# Fosb (Protein FosB) in Mus musculus [P13346]

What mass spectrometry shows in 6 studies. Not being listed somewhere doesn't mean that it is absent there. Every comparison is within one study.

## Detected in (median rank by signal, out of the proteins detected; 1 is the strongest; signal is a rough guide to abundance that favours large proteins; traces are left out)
- cortical neurons | no. 4800 of 8600 (1 study)
- CD4+ T cells | no. 4600 of 7100 (1 study)
- primary neurons | no. 6300 of 9200 (1 study)

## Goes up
- mouse aortic endothelial cells (MAECs) cultured in wells; immobilized lactadherin (1 h) vs control: 9.9-fold (n=3)
- mouse aortic endothelial cells (MAECs) cultured in wells; soluble VEGF (1 h) vs control: 5.3-fold (n=3)
- EpCAM+ colonic epithelial cells sorted from distal colon of C57BL/6 mice; wild-type C. rodentium-attached cells (6 dpi) vs uninfected: 8.4-fold (n=3)
- EpCAM+ colonic epithelial cells sorted from distal colon of C57BL/6 mice; CRM12 C. rodentium-attached cells (6 dpi) vs uninfected: 7.5-fold (n=3)
- EpCAM+ colonic epithelial cells sorted from distal colon of C57BL/6 mice; C. rodentium-attached vs non-attached cells, wild-type infection at 6 dpi: 2.7-fold (n=3)
- EpCAM+ colonic epithelial cells sorted from distal colon of C57BL/6 mice; C. rodentium-attached vs non-attached cells, CRM12 infection at 6 dpi: 2.4-fold (n=3)
- cultured primary mouse mast cells; IL-4 vs untreated: 2.9-fold (n=4)
- cultured primary mouse mast cells; IgE, IL-4 and IL-33 vs untreated: 1.9-fold (n=4)